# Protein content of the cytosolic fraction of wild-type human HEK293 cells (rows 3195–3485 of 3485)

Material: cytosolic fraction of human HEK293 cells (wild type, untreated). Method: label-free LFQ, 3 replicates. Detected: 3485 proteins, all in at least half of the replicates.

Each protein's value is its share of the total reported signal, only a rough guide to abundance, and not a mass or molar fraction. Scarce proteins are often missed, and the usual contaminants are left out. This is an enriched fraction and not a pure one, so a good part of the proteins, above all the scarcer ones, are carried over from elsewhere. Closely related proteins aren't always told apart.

3195. APBB1, Amyloid beta precursor protein binding family B member 1 [3.9 ppm]
3196. TPD52L1, Tumor protein D53 [3.9 ppm, found in 2 of 3]
3197. SMYD3, Histone-lysine N-methyltransferase SMYD3 [3.9 ppm]
3198. CHLSN, Protein cholesin [3.9 ppm, found in 2 of 3]
3199. STEEP1, STING ER exit protein [3.9 ppm, found in 2 of 3]
3200. GALT, Galactose-1-phosphate uridylyltransferase [3.9 ppm, found in 2 of 3]
3201. CALCOCO1, Calcium-binding and coiled-coil domain-containing protein 1 [3.9 ppm]
3202. MEAK7, MTOR-associated protein MEAK7 [3.9 ppm, found in 2 of 3]
3203. SNX15, Sorting nexin-15 [3.9 ppm]
3204. NADSYN1, Glutamine-dependent NAD(+) synthetase [3.8 ppm]
3205. KCTD5, BTB/POZ domain-containing protein KCTD5 [3.8 ppm, found in 2 of 3]
3206. GGA3, ADP-ribosylation factor-binding protein GGA3 [3.8 ppm, found in 2 of 3]
3207. COA7, Cytochrome c oxidase assembly factor 7 [3.8 ppm]
3208. MTMR3, Phosphatidylinositol-3,5-bisphosphate 3-phosphatase MTMR3 [3.8 ppm, found in 2 of 3]
3209. ESRP2, Epithelial splicing regulatory protein 2 [3.8 ppm]
3210. IFT74, Intraflagellar transport protein 74 homolog [3.8 ppm]
3211. TMEM102, Transmembrane protein 102 [3.8 ppm]
3212. NSA2, Ribosome biogenesis protein NSA2 homolog [3.7 ppm, found in 2 of 3]
3213. CUL7, Cullin-7 [3.7 ppm]
3214. DCAF13, DDB1- and CUL4-associated factor 13 [3.7 ppm]
3215. RABL2B/RABL2A, Rab-like protein 2B [3.7 ppm]
3216. TOP3B, DNA topoisomerase 3-beta-1 [3.7 ppm]
3217. REEP5, Receptor expression-enhancing protein 5 [3.7 ppm]
3218. IFRD1, Interferon-related developmental regulator 1 [3.7 ppm]
3219. KLHDC2, Kelch domain-containing protein 2 [3.7 ppm, found in 2 of 3]
3220. PICALM, Phosphatidylinositol-binding clathrin assembly protein [3.7 ppm]
3221. FNBP4, Formin-binding protein 4 [3.7 ppm]
3222. NECAP2, Adaptin ear-binding coat-associated protein 2 [3.6 ppm, found in 2 of 3]
3223. PABIR1, PPP2R1A-PPP2R2A-interacting phosphatase regulator 1 [3.6 ppm, found in 2 of 3]
3224. TWSG1, Twisted gastrulation protein homolog 1 [3.6 ppm, found in 2 of 3]
3225. TDG, G/T mismatch-specific thymine DNA glycosylase [3.6 ppm]
3226. MTMR9, Myotubularin-related protein 9 [3.6 ppm, found in 2 of 3]
3227. RBBP6, E3 ubiquitin-protein ligase RBBP6 [3.6 ppm]
3228. EXOC3, Exocyst complex component 3 [3.6 ppm, found in 2 of 3]
3229. LRWD1, Leucine-rich repeat and WD repeat-containing protein 1 [3.6 ppm]
3230. CCND2, G1/S-specific cyclin-D2 [3.6 ppm, found in 2 of 3]
3231. FHIT, Bis(5'-adenosyl)-triphosphatase [3.6 ppm, found in 2 of 3]
3232. RAD21, Double-strand-break repair protein rad21 homolog [3.6 ppm]
3233. RYBP, RING1 and YY1-binding protein [3.5 ppm]
3234. ATPAF1, ATP synthase mitochondrial F1 complex assembly factor 1 [3.5 ppm]
3235. IMPACT, Protein IMPACT [3.5 ppm, found in 2 of 3]
3236. RCL1, RNA 3'-terminal phosphate cyclase-like protein [3.5 ppm]
3237. DIS3L2, DIS3-like exonuclease 2 [3.5 ppm, found in 2 of 3]
3238. EIF2AK1, Eukaryotic translation initiation factor 2-alpha kinase 1 [3.5 ppm, found in 2 of 3]
3239. PTTG1/PTTG2, Securin [3.5 ppm]
3240. MED27, Mediator of RNA polymerase II transcription subunit 27 [3.5 ppm]
3241. NRF1, Nuclear respiratory factor 1 [3.4 ppm, found in 2 of 3]
3242. GTF3C1, General transcription factor 3C polypeptide 1 [3.4 ppm]
3243. GPATCH1, G patch domain-containing protein 1 [3.4 ppm]
3244. FBXL18, F-box/LRR-repeat protein 18 [3.4 ppm]
3245. AMDHD2, N-acetylglucosamine-6-phosphate deacetylase [3.4 ppm, found in 2 of 3]
3246. PARP4, Protein mono-ADP-ribosyltransferase PARP4 [3.4 ppm, found in 2 of 3]
3247. DYNC2I2, Cytoplasmic dynein 2 intermediate chain 2 [3.4 ppm]
3248. ROCK2, Rho-associated protein kinase 2 [3.4 ppm, found in 2 of 3]
3249. AKAP10, A-kinase anchor protein 10, mitochondrial [3.4 ppm, found in 2 of 3]
3250. GDPGP1, GDP-D-glucose phosphorylase 1 [3.4 ppm]
3251. HSF1, Heat shock factor protein 1 [3.4 ppm]
3252. DDX50, ATP-dependent RNA helicase DDX50 [3.4 ppm, found in 2 of 3]
3253. FBXO42, F-box only protein 42 [3.3 ppm, found in 2 of 3]
3254. ANKRD49, Ankyrin repeat domain-containing protein 49 [3.3 ppm, found in 2 of 3]
3255. AP4B1, AP-4 complex subunit beta-1 [3.3 ppm]
3256. TUBGCP3, Gamma-tubulin complex component 3 [3.3 ppm]
3257. NKIRAS2, NF-kappa-B inhibitor-interacting Ras-like protein 2 [3.3 ppm]
3258. MAPK8/MAPK10, Mitogen-activated protein kinase 8 [3.3 ppm]
3259. CRCP, DNA-directed RNA polymerase III subunit RPC9 [3.3 ppm, found in 2 of 3]
3260. BLOC1S1, Biogenesis of lysosome-related organelles complex 1 subunit 1 [3.3 ppm, found in 2 of 3]
3261. TSTD1, Thiosulfate:glutathione sulfurtransferase [3.3 ppm, found in 2 of 3]
3262. RANBP10, Ran-binding protein 10 [3.3 ppm, found in 2 of 3]
3263. ANKLE2, Ankyrin repeat and LEM domain-containing protein 2 [3.2 ppm]
3264. SMCR8, Guanine nucleotide exchange protein SMCR8 [3.2 ppm, found in 2 of 3]
3265. FOXK1, Forkhead box protein K1 [3.2 ppm]
3266. TLE1/TLE4, Transducin-like enhancer protein 1 [3.2 ppm, found in 2 of 3]
3267. CAPN7, Calpain-7 [3.2 ppm, found in 2 of 3]
3268. DDX49, Probable ATP-dependent RNA helicase DDX49 [3.2 ppm]
3269. ARMC5, Armadillo repeat-containing protein 5 [3.2 ppm]
3270. C1orf198, Uncharacterized protein C1orf198 [3.2 ppm, found in 2 of 3]
3271. LMCD1, LIM and cysteine-rich domains protein 1 [3.1 ppm, found in 2 of 3]
3272. PRKAB2, 5'-AMP-activated protein kinase subunit beta-2 [3.1 ppm, found in 2 of 3]
3273. SCRIB, Protein scribble homolog [3.1 ppm]
3274. ARMC9, LisH domain-containing protein ARMC9 [3.1 ppm]
3275. METTL26, Methyltransferase-like 26 [3.1 ppm, found in 2 of 3]
3276. DNAJC3, DnaJ homolog subfamily C member 3 [3.1 ppm, found in 2 of 3]
3277. RANBP6, Ran-binding protein 6 [3.1 ppm]
3278. LIG3, DNA ligase 3 [3.1 ppm]
3279. IFT56, Intraflagellar transport protein 56 [3.1 ppm, found in 2 of 3]
3280. ZNF830, Zinc finger protein 830 [3.1 ppm]
3281. SCAMP3, Secretory carrier-associated membrane protein 3 [3.1 ppm, found in 2 of 3]
3282. RIOX1, Ribosomal oxygenase 1 [3.1 ppm, found in 2 of 3]
3283. AVL9, Late secretory pathway protein AVL9 homolog [3.1 ppm, found in 2 of 3]
3284. HAPSTR1, HUWE1-associated protein modifying stress responses 1 [3.1 ppm, found in 2 of 3]
3285. CAMSAP3, Calmodulin-regulated spectrin-associated protein 3 [3.1 ppm, found in 2 of 3]
3286. HEXA, Beta-hexosaminidase subunit alpha [3.1 ppm, found in 2 of 3]
3287. PDLIM7, PDZ and LIM domain protein 7 [3.1 ppm]
3288. WDR43, WD repeat-containing protein 43 [3.1 ppm, found in 2 of 3]
3289. SENP3, Sentrin-specific protease 3 [3.1 ppm]
3290. RB1, Retinoblastoma-associated protein [3 ppm, found in 2 of 3]
3291. PLCG2, 1-phosphatidylinositol 4,5-bisphosphate phosphodiesterase gamma-2 [3 ppm]
3292. SHC1, SHC-transforming protein 1 [3 ppm, found in 2 of 3]
3293. PAN2, PAN2-PAN3 deadenylation complex catalytic subunit PAN2 [3 ppm]
3294. OGFOD2, 2-oxoglutarate and iron-dependent oxygenase domain-containing protein 2 [3 ppm]
3295. PPP1R14A, Protein phosphatase 1 regulatory subunit 14A [2.9 ppm]
3296. SYNJ1, Synaptojanin-1 [2.9 ppm]
3297. ME2, NAD-dependent malic enzyme, mitochondrial [2.9 ppm, found in 2 of 3]
3298. FBLIM1, Filamin-binding LIM protein 1 [2.9 ppm, found in 2 of 3]
3299. TRAPPC2L, Trafficking protein particle complex subunit 2-like protein [2.9 ppm, found in 2 of 3]
3300. SAP30, Histone deacetylase complex subunit SAP30 [2.9 ppm, found in 2 of 3]
3301. DCP1B, mRNA-decapping enzyme 1B [2.9 ppm]
3302. AMBRA1, Activating molecule in BECN1-regulated autophagy protein 1 [2.9 ppm, found in 2 of 3]
3303. EPB41, Protein 4.1 [2.9 ppm, found in 2 of 3]
3304. ARHGEF18, Rho guanine nucleotide exchange factor 18 [2.9 ppm]
3305. CEP55, Centrosomal protein of 55 kDa [2.9 ppm, found in 2 of 3]
3306. CEBPZ, CCAAT/enhancer-binding protein zeta [2.8 ppm, found in 2 of 3]
3307. IFT22, Intraflagellar transport protein 22 homolog [2.8 ppm, found in 2 of 3]
3308. CCS, Copper chaperone for superoxide dismutase [2.8 ppm, found in 2 of 3]
3309. ANKRD16, Ankyrin repeat domain-containing protein 16 [2.8 ppm, found in 2 of 3]
3310. MZT2B, Mitotic-spindle organizing protein 2B [2.8 ppm]
3311. TRAPPC6B, Trafficking protein particle complex subunit 6B [2.8 ppm]
3312. RRP7A, Ribosomal RNA-processing protein 7 homolog A [2.8 ppm, found in 2 of 3]
3313. AKAP9, A-kinase anchor protein 9 [2.8 ppm, found in 2 of 3]
3314. RSRC2, Arginine/serine-rich coiled-coil protein 2 [2.8 ppm, found in 2 of 3]
3315. PRKD1, Serine/threonine-protein kinase D1 [2.8 ppm, found in 2 of 3]
3316. HSP90AA4P, Putative heat shock protein HSP 90-alpha A4 [2.8 ppm]
3317. NOMO1/NOMO3/NOMO2, BOS complex subunit NOMO1 [2.7 ppm, found in 2 of 3]
3318. ZNF507, Zinc finger protein 507 [2.7 ppm]
3319. RNF138, E3 ubiquitin-protein ligase RNF138 [2.7 ppm]
3320. APPL2, DCC-interacting protein 13-beta [2.7 ppm, found in 2 of 3]
3321. RPF1, Ribosome production factor 1 [2.7 ppm, found in 2 of 3]
3322. TTC19, Tetratricopeptide repeat protein 19, mitochondrial [2.7 ppm]
3323. PHLPP1, PH domain leucine-rich repeat-containing protein phosphatase 1 [2.7 ppm, found in 2 of 3]
3324. GEMIN8, Gem-associated protein 8 [2.7 ppm, found in 2 of 3]
3325. ZNF574, Zinc finger protein 574 [2.7 ppm]
3326. MLH1, DNA mismatch repair protein Mlh1 [2.7 ppm, found in 2 of 3]
3327. MED4, Mediator of RNA polymerase II transcription subunit 4 [2.7 ppm, found in 2 of 3]
3328. SMARCC1, SWI/SNF complex subunit SMARCC1 [2.7 ppm, found in 2 of 3]
3329. NKRF, NF-kappa-B-repressing factor [2.6 ppm, found in 2 of 3]
3330. SDF2, Stromal cell-derived factor 2 [2.6 ppm, found in 2 of 3]
3331. PPCDC, Phosphopantothenoylcysteine decarboxylase [2.6 ppm, found in 2 of 3]
3332. CTTNBP2NL, CTTNBP2 N-terminal-like protein [2.6 ppm, found in 2 of 3]
3333. RPP21, Ribonuclease P protein subunit p21 [2.6 ppm, found in 2 of 3]
3334. DTL, Denticleless protein homolog [2.6 ppm, found in 2 of 3]
3335. CPLX1, Complexin-1 [2.6 ppm]
3336. GPATCH8, G patch domain-containing protein 8 [2.6 ppm]
3337. UBE3D, E3 ubiquitin-protein ligase E3D [2.6 ppm]
3338. AKAP11, A-kinase anchor protein 11 [2.6 ppm, found in 2 of 3]
3339. HELZ, Probable helicase with zinc finger domain [2.6 ppm]
3340. VPS50, Syndetin [2.6 ppm, found in 2 of 3]
3341. REPIN1, DNA-binding protein REPIN1 [2.5 ppm]
3342. TJAP1, Tight junction-associated protein 1 [2.5 ppm, found in 2 of 3]
3343. SKA1, SKA complex subunit 1 [2.5 ppm, found in 2 of 3]
3344. GXYLT1, Glucoside xylosyltransferase 1 [2.5 ppm]
3345. FHIP2B, FHF complex subunit HOOK-interacting protein 2B [2.5 ppm, found in 2 of 3]
3346. LSM14B, Protein LSM14 homolog B [2.5 ppm, found in 2 of 3]
3347. MVB12A, Multivesicular body subunit 12A [2.5 ppm, found in 2 of 3]
3348. LRRC42, Leucine-rich repeat-containing protein 42 [2.5 ppm, found in 2 of 3]
3349. RAVER2, Ribonucleoprotein PTB-binding 2 [2.5 ppm, found in 2 of 3]
3350. DDHD1, Phospholipase DDHD1 [2.5 ppm, found in 2 of 3]
3351. TRIT1, tRNA dimethylallyltransferase [2.4 ppm, found in 2 of 3]
3352. NDE1, Nuclear distribution protein nudE homolog 1 [2.4 ppm, found in 2 of 3]
3353. EMC8, ER membrane protein complex subunit 8 [2.4 ppm, found in 2 of 3]
3354. MBLAC1, Metallo-beta-lactamase domain-containing protein 1 [2.4 ppm, found in 2 of 3]
3355. GYS1, Glycogen [starch] synthase, muscle [2.4 ppm, found in 2 of 3]
3356. GPX4, Phospholipid hydroperoxide glutathione peroxidase GPX4 [2.4 ppm, found in 2 of 3]
3357. RNF34, E3 ubiquitin-protein ligase RNF34 [2.4 ppm, found in 2 of 3]
3358. FIRRM, FIGNL1-interacting regulator of recombination and mitosis [2.4 ppm, found in 2 of 3]
3359. SCNM1, Sodium channel modifier 1 [2.4 ppm, found in 2 of 3]
3360. KLHL22, Kelch-like protein 22 [2.4 ppm, found in 2 of 3]
3361. CTNNB1, Catenin beta-1 [2.4 ppm]
3362. YAE1, Protein YAE1 homolog [2.3 ppm]
3363. HDAC4, Histone deacetylase 4 [2.3 ppm, found in 2 of 3]
3364. ISY1, Pre-mRNA-splicing factor ISY1 homolog [2.3 ppm, found in 2 of 3]
3365. KIF1B, Kinesin-like protein KIF1B [2.3 ppm, found in 2 of 3]
3366. RBM5, RNA-binding protein 5 [2.3 ppm, found in 2 of 3]
3367. NKIRAS1, NF-kappa-B inhibitor-interacting Ras-like protein 1 [2.3 ppm, found in 2 of 3]
3368. NUMA1, Nuclear mitotic apparatus protein 1 [2.3 ppm, found in 2 of 3]
3369. CAMK2B/CAMK2A, Calcium/calmodulin-dependent protein kinase type II subunit beta [2.3 ppm, found in 2 of 3]
3370. ZC3H14, Zinc finger CCCH domain-containing protein 14 [2.3 ppm]
3371. HAUS2, HAUS augmin-like complex subunit 2 [2.3 ppm, found in 2 of 3]
3372. AKIRIN2, Akirin-2 [2.3 ppm, found in 2 of 3]
3373. TOP2A, DNA topoisomerase 2-alpha [2.3 ppm, found in 2 of 3]
3374. RBM6, RNA-binding protein 6 [2.3 ppm, found in 2 of 3]
3375. GIT2, ARF GTPase-activating protein GIT2 [2.2 ppm, found in 2 of 3]
3376. CENPE, Centromere-associated protein E [2.2 ppm]
3377. UNK, RING finger protein unkempt homolog [2.2 ppm, found in 2 of 3]
3378. EHD4, EH domain-containing protein 4 [2.2 ppm, found in 2 of 3]
3379. PRPF18, Pre-mRNA-splicing factor 18 [2.2 ppm, found in 2 of 3]
3380. CYTH1/CYTH3, Cytohesin-1 [2.2 ppm, found in 2 of 3]
3381. SPIRE1, Protein spire homolog 1 [2.2 ppm]
3382. TOR1A, Torsin-1A [2.2 ppm]
3383. ARMH3, Armadillo-like helical domain-containing protein 3 [2.2 ppm, found in 2 of 3]
3384. COMMD5, COMM domain-containing protein 5 [2.2 ppm, found in 2 of 3]
3385. ITFG2, KICSTOR complex protein ITFG2 [2.2 ppm, found in 2 of 3]
3386. PALM2AKAP2, PALM2-AKAP2 fusion protein [2.2 ppm, found in 2 of 3]
3387. PUS3, tRNA pseudouridine(38/39) synthase [2.2 ppm, found in 2 of 3]
3388. PJA2, E3 ubiquitin-protein ligase Praja-2 [2.1 ppm]
3389. FBXO38, F-box only protein 38 [2.1 ppm, found in 2 of 3]
3390. PRMT6, Protein arginine N-methyltransferase 6 [2.1 ppm, found in 2 of 3]
3391. DYRK1A, Dual specificity tyrosine-phosphorylation-regulated kinase 1A [2.1 ppm, found in 2 of 3]
3392. TCEAL5/TCEAL3/TCEAL6, Transcription elongation factor A protein-like 5 [2.1 ppm]
3393. CHAMP1, Chromosome alignment-maintaining phosphoprotein 1 [2.1 ppm, found in 2 of 3]
3394. ARHGEF12, Rho guanine nucleotide exchange factor 12 [2.1 ppm, found in 2 of 3]
3395. YPEL5, Protein yippee-like 5 [2 ppm, found in 2 of 3]
3396. UHRF1, E3 ubiquitin-protein ligase UHRF1 [2 ppm]
3397. TTC39C, Tetratricopeptide repeat protein 39C [2 ppm, found in 2 of 3]
3398. CACUL1, CDK2-associated and cullin domain-containing protein 1 [2 ppm, found in 2 of 3]
3399. TRIO, Triple functional domain protein [2 ppm, found in 2 of 3]
3400. CTNND1, Catenin delta-1 [2 ppm]
3401. FDFT1, Squalene synthase [2 ppm, found in 2 of 3]
3402. ERAP1, Endoplasmic reticulum aminopeptidase 1 [2 ppm, found in 2 of 3]
3403. NEDD1, Protein NEDD1 [2 ppm, found in 2 of 3]
3404. ERCC3, General transcription and DNA repair factor IIH helicase/translocase subunit XPB [2 ppm, found in 2 of 3]
3405. CCDC85C, Coiled-coil domain-containing protein 85C [2 ppm, found in 2 of 3]
3406. ATP1A1, Sodium/potassium-transporting ATPase subunit alpha-1 [2 ppm, found in 2 of 3]
3407. NARF, Nuclear prelamin A recognition factor [1.9 ppm, found in 2 of 3]
3408. ANLN, Anillin [1.9 ppm, found in 2 of 3]
3409. WASF1, Actin-binding protein WASF1 [1.9 ppm]
3410. PAAT, ATPase PAAT [1.9 ppm, found in 2 of 3]
3411. BSG, Basigin [1.9 ppm, found in 2 of 3]
3412. ZFAND5, AN1-type zinc finger protein 5 [1.9 ppm]
3413. ACAP2, Arf-GAP with coiled-coil, ANK repeat and PH domain-containing protein 2 [1.9 ppm, found in 2 of 3]
3414. NOL6, Nucleolar protein 6 [1.9 ppm, found in 2 of 3]
3415. SUZ12, Polycomb protein SUZ12 [1.9 ppm, found in 2 of 3]
3416. SMG7, Nonsense-mediated mRNA decay factor SMG7 [1.9 ppm, found in 2 of 3]
3417. MYO5B, Unconventional myosin-Vb [1.8 ppm, found in 2 of 3]
3418. MTA3, Metastasis-associated protein MTA3 [1.8 ppm, found in 2 of 3]
3419. METTL25, Probable methyltransferase-like protein 25 [1.8 ppm, found in 2 of 3]
3420. ID4, DNA-binding protein inhibitor ID-4 [1.8 ppm, found in 2 of 3]
3421. PMPCA, Mitochondrial-processing peptidase subunit alpha [1.8 ppm, found in 2 of 3]
3422. FAM120B, Constitutive coactivator of peroxisome proliferator-activated receptor gamma [1.7 ppm, found in 2 of 3]
3423. CDC7, Cell division cycle 7-related protein kinase [1.7 ppm, found in 2 of 3]
3424. RALGPS2, Ras-specific guanine nucleotide-releasing factor RalGPS2 [1.7 ppm, found in 2 of 3]
3425. NRBF2, Nuclear receptor-binding factor 2 [1.7 ppm, found in 2 of 3]
3426. ARC, Activity-regulated cytoskeleton-associated protein [1.7 ppm]
3427. SRSF8, Serine/arginine-rich splicing factor 8 [1.7 ppm, found in 2 of 3]
3428. E2F4, Transcription factor E2F4 [1.7 ppm, found in 2 of 3]
3429. MMS22L, Protein MMS22-like [1.7 ppm, found in 2 of 3]
3430. GORASP1, Golgi reassembly-stacking protein 1 [1.7 ppm, found in 2 of 3]
3431. FLCN, Folliculin [1.7 ppm, found in 2 of 3]
3432. FEM1A, Protein fem-1 homolog A [1.7 ppm, found in 2 of 3]
3433. SVIL, Supervillin [1.6 ppm, found in 2 of 3]
3434. CHEK1, Serine/threonine-protein kinase Chk1 [1.6 ppm, found in 2 of 3]
3435. RALBP1, RalA-binding protein 1 [1.6 ppm, found in 2 of 3]
3436. PPFIA1, Liprin-alpha-1 [1.6 ppm, found in 2 of 3]
3437. PLEKHM2, Pleckstrin homology domain-containing family M member 2 [1.6 ppm, found in 2 of 3]
3438. HEATR5B, HEAT repeat-containing protein 5B [1.6 ppm, found in 2 of 3]
3439. SESN3, Sestrin-3 [1.6 ppm, found in 2 of 3]
3440. PRKD3, Serine/threonine-protein kinase D3 [1.5 ppm]
3441. PRKCZ, Protein kinase C zeta type [1.5 ppm, found in 2 of 3]
3442. ACTR5, Actin-related protein 5 [1.5 ppm, found in 2 of 3]
3443. CMAS, N-acylneuraminate cytidylyltransferase [1.5 ppm, found in 2 of 3]
3444. FBXL19, F-box/LRR-repeat protein 19 [1.5 ppm, found in 2 of 3]
3445. ECI1, Enoyl-CoA delta isomerase 1, mitochondrial [1.5 ppm, found in 2 of 3]
3446. SPOUT1, 28S rRNA (uridine-N(3))-methyltransferase [1.5 ppm]
3447. FKBPL, FK506-binding protein-like [1.5 ppm]
3448. MRPL12, Large ribosomal subunit protein bL12m [1.5 ppm, found in 2 of 3]
3449. PTBP3, Polypyrimidine tract-binding protein 3 [1.5 ppm, found in 2 of 3]
3450. VPS52, Vacuolar protein sorting-associated protein 52 homolog [1.4 ppm, found in 2 of 3]
3451. GNB5, Guanine nucleotide-binding protein subunit beta-5 [1.4 ppm, found in 2 of 3]
3452. KBTBD7, Kelch repeat and BTB domain-containing protein 7 [1.4 ppm, found in 2 of 3]
3453. SESN1, Sestrin-1 [1.4 ppm, found in 2 of 3]
3454. GYG1, Glycogenin-1 [1.4 ppm, found in 2 of 3]
3455. RFWD3, E3 ubiquitin-protein ligase RFWD3 [1.3 ppm, found in 2 of 3]
3456. PIK3C2A, Phosphatidylinositol 4-phosphate 3-kinase C2 domain-containing subunit alpha [1.3 ppm, found in 2 of 3]
3457. LAMP2, Lysosome-associated membrane glycoprotein 2 [1.3 ppm, found in 2 of 3]
3458. COX17, Cytochrome c oxidase copper chaperone [1.3 ppm, found in 2 of 3]
3459. MAP4K5, Mitogen-activated protein kinase kinase kinase kinase 5 [1.3 ppm, found in 2 of 3]
3460. ADAR, Double-stranded RNA-specific adenosine deaminase [1.2 ppm, found in 2 of 3]
3461. NAA30, N-alpha-acetyltransferase 30 [1.2 ppm, found in 2 of 3]
3462. TAF9B/TAF9, Transcription initiation factor TFIID subunit 9B [1.2 ppm, found in 2 of 3]
3463. PPP3CC, Serine/threonine-protein phosphatase 2B catalytic subunit gamma isoform [1.2 ppm, found in 2 of 3]
3464. NBEA, Neurobeachin [1.2 ppm, found in 2 of 3]
3465. TRPC4AP, Short transient receptor potential channel 4-associated protein [1.2 ppm]
3466. PPP1R10, Serine/threonine-protein phosphatase 1 regulatory subunit 10 [1.2 ppm, found in 2 of 3]
3467. KIN, DNA/RNA-binding protein KIN17 [1.2 ppm, found in 2 of 3]
3468. CDAN1, Codanin-1 [1.2 ppm, found in 2 of 3]
3469. LPIN1, Phosphatidate phosphatase LPIN1 [1.2 ppm, found in 2 of 3]
3470. PARP2, Poly [ADP-ribose] polymerase 2 [1.1 ppm, found in 2 of 3]
3471. ANAPC16, Anaphase-promoting complex subunit 16 [1.1 ppm, found in 2 of 3]
3472. PDS5B, Sister chromatid cohesion protein PDS5 homolog B [1.1 ppm, found in 2 of 3]
3473. ZMYM2, Zinc finger MYM-type protein 2 [1 ppm, found in 2 of 3]
3474. ARHGAP5, Rho GTPase-activating protein 5 [0.97 ppm, found in 2 of 3]
3475. ERCC1, DNA excision repair protein ERCC-1 [0.95 ppm, found in 2 of 3]
3476. STRBP, Spermatid perinuclear RNA-binding protein [0.94 ppm, found in 2 of 3]
3477. IFT140, Intraflagellar transport protein 140 homolog [0.92 ppm, found in 2 of 3]
3478. WASHC2C, WASH complex subunit 2C [0.92 ppm, found in 2 of 3]
3479. TFRC, Transferrin receptor protein 1 [0.84 ppm, found in 2 of 3]
3480. MICAL1, [F-actin]-monooxygenase MICAL1 [0.82 ppm, found in 2 of 3]
3481. NAT9, Alpha/beta-tubulin-N-acetyltransferase 9 [0.79 ppm, found in 2 of 3]
3482. TBC1D1, TBC1 domain family member 1 [0.74 ppm, found in 2 of 3]
3483. MED15, Mediator of RNA polymerase II transcription subunit 15 [0.72 ppm, found in 2 of 3]
3484. CIZ1, Cip1-interacting zinc finger protein [0.6 ppm, found in 2 of 3]
3485. RFC1, Replication factor C subunit 1 [0.49 ppm, found in 2 of 3]